# CG14230 (Probable RNA-binding protein CG14230), Drosophila melanogaster [Q9VWD4]

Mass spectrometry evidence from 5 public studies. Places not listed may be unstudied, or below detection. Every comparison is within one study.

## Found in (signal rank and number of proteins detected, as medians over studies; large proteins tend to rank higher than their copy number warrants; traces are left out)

- S2R+ cells; no. 2600 of 4200 (1 study)

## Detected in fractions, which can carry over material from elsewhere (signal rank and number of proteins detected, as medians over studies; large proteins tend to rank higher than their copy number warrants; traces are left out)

- L2-4 cells, final pellet; no. 650 of 3300 (1 study)
- Kc167 cells, nucleus; no. 750 of 3600 (1 study)

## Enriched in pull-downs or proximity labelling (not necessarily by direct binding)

- cytosolic V5-TurboID vs lacZ without TurboID, in NeutrAvidin pull-downs of biotinylated proteins from fat body of Drosophila melanogaster larvae 6 h after wing imaginal disc ablation: quantified only in cytosolic V5-TurboID (n=3)
- cytosolic V5-TurboID vs lacZ without TurboID, in NeutrAvidin pull-downs of biotinylated proteins from fat body of Drosophila melanogaster larvae 0 h after wing imaginal disc ablation: quantified only in cytosolic V5-TurboID (n=3)
- formaldehyde crosslinked vs non-crosslinked, in oligo-dT polyA+ RNA pull-downs from Drosophila S2 cells: quantified only in FA (n=3)